**tRNA (guanine-N(7)-)-methyltransferase (PF3D7_1127300) in Plasmodium falciparum**

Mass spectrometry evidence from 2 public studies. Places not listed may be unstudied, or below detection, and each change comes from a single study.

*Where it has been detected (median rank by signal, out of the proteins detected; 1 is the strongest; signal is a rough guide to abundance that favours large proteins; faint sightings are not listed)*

- cultured cells: no. 2300 of 4100 (1 study)
- gametocytes: no. 3100 of 4700 (1 study)
- asexual blood stage (Plasmodium falciparum with Homo sapiens): no. 3500 of 5900 (1 study)